**MSP domain-containing protein (ssp-35), Caenorhabditis elegans**

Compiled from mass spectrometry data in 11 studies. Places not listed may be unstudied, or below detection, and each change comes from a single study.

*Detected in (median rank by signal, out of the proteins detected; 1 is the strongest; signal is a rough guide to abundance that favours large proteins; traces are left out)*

* adult worm | #870 of 1900 (1 study)
* whole organism | #2200 of 4100 (4 studies, 1700 to 3300)
* whole animal | #2300 of 4100 (2 studies, 1300 to 3400)
* whole body | #2800 of 5100 (3 studies, 1800 to 3100)

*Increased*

* single whole adult Caenorhabditis elegans worms; adult day 10 vs adult day 1: 3.4× (n=10)
* single whole adult Caenorhabditis elegans worms; adult day 10 vs adult day 5: 8.6× (n=10)
* whole adult C. elegans worms; day 5 vs day 1 of adulthood, wild type: 1.7× (n=4)
* whole adult C. elegans worms; day 15 vs day 1 of adulthood, wild type: 3.5× (n=4)
* whole 4-day-old adult Caenorhabditis elegans EG1285 unc-47p::GFP GABAergic reporter worms; 200 µg/mL silica nanoparticles vs water mock control: 2× (n=6)

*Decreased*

* single whole adult Caenorhabditis elegans worms; adult day 5 vs adult day 1: 2.7× (n=11)
* whole adult Caenorhabditis elegans worms fed E. coli HT115; ncl-1 RNAi vs control RNAi at adult day 6: 2.9× (n=5)
* whole adult Caenorhabditis elegans worms fed E. coli HT115; adult day 12 vs adult day 2, both control RNAi: 3.7× (n=5)